Title: Drosophila melanogaster nes Lysophospholipid acyltransferase 5

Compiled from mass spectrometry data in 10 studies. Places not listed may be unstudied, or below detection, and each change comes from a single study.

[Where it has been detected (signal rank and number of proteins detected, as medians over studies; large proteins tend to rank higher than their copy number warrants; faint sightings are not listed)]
- S2R+ cells [no. 1200 of 4200 (1 study)]
- prepupa [no. 1500 of 6900 (1 study)]
- larva [no. 1500 of 5100 (2 studies, 1300 to 1700)]
- head [no. 1700 of 5300 (3 studies, 1400 to 3500)]
- midgut [no. 1700 of 2400 (1 study)]
- testis [no. 2900 of 5700 (1 study)]

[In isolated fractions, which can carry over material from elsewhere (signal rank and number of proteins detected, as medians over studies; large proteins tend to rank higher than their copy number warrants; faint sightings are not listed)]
- S2 cells, lipid droplets [no. 1000 of 4100 (1 study)]

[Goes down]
- P. entomophila infection (16 h) vs uninfected — dissected guts of adult female Drosophila melanogaster — 1.7x (n=5)